Title: PF3D7_1140800 – CID domain-containing protein, Plasmodium falciparum

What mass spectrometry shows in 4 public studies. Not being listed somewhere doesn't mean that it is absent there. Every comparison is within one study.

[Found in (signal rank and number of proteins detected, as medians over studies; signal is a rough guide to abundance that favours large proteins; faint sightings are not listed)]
cultured cells  no. 1400 of 3800 (2 studies, 1100 to 1700)
cultured cells (Plasmodium falciparum with Homo sapiens)  no. 1700 of 2600 (1 study)
asexual blood stage (Plasmodium falciparum with Homo sapiens)  no. 2500 of 5900 (1 study)
gametocytes  no. 2400 of 4300 (1 study)